Title: Exocyst complex component SEC8 (SEC8) in Arabidopsis thaliana

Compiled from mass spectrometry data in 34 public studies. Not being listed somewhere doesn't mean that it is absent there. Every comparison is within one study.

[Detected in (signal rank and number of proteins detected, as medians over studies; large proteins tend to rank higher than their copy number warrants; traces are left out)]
- leaf epidermis: #910 of 3700 (1 study)
- cell suspension culture: #1300 of 4800 (1 study)
- mature pollen: #1300 of 3700 (1 study)
- seed: #2000 of 7800 (1 study)
- root: #1700 of 5700 (6 studies, 1600 to 3100)
- leaf epidermis (Arabidopsis thaliana with Fusarium graminearum): #1500 of 3600 (1 study)
- rosette: #1000 of 1600 (1 study)
- seedling: #2200 of 4900 (11 studies, middle half 1800 to 2900)
- whole plant: #2200 of 4600 (5 studies, 830 to 3200)
- leaf: #2500 of 3800 (2 studies, 2000 to 3000)
- shoot: #2700 of 4400 (5 studies, 1300 to 3600)

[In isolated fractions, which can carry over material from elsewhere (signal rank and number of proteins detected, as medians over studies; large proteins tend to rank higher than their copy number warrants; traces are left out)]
- cultured cells, clathrin-coated vesicles: #380 of 3400 (1 study)
- seed, polysomes: #1500 of 5300 (1 study)
- seed, monosomes: #1800 of 6300 (1 study)

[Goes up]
- pNHP1 line vs wild type [leaves of 28-day-old Arabidopsis thaliana plants]: 1.6x (n=3)
- pNHP2 line vs wild type [leaves of 28-day-old Arabidopsis thaliana plants]: 1.8x (n=3)

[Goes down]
- carbon starvation vs control with carbon [Arabidopsis thaliana Col-0 plants]: 2.3x (n=4)
- carbon starvation vs control with carbon, in atg5 knockout [Arabidopsis thaliana plants]: quantified only in atg5 control (n=4)
- carbon starvation vs control with carbon, in atg8 nine-gene mutant [Arabidopsis thaliana plants]: quantified only in atg8 control (n=4)

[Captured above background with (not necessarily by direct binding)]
- TurboID-YFP-LTI6b pull-down vs untagged rhm1-1 background [streptavidin pull-downs from biotin-treated rhm1-1 mutant seedlings expressing TurboID-YFP-LTI6b vs streptavidin pull-downs from biotin-treated rhm1-1 mutant seedlings without TurboID construct]: 12x (n=3)
- TurboID-ROP6 pull-down vs TurboID-YFP alone, both IAA-treated [streptavidin pull-downs from 7-day-old Arabidopsis thaliana seedlings expressing TurboID-Venus-ROP6 vs streptavidin pull-downs from 7-day-old Arabidopsis thaliana seedlings expressing TurboID-YFP]: 5.8x (n=3)